Equus caballus UBE2K – Ubiquitin conjugating enzyme E2 K [A0A5F5PTZ6]

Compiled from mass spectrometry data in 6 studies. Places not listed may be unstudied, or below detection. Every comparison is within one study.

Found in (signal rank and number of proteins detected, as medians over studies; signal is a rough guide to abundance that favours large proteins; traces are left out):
• endometrium — rank 770 of 2000 (1 study)
• myofibroblasts — rank 1100 of 3200 (1 study)
• superficial digital flexor tendon — rank 1500 of 4600 (1 study)
• common digital extensor tendon — rank 1400 of 3800 (1 study)
• deep digital flexor tendon — rank 1500 of 3900 (1 study)
• right ventricle — rank 1800 of 4600 (1 study)
• left ventricle — rank 1800 of 4500 (1 study)
• articular cartilage — rank 1500 of 3000 (1 study)
• right atrium — rank 1900 of 3900 (2 studies, 1700 to 2000)
• left atrium — rank 1900 of 3800 (2 studies, 1600 to 2100)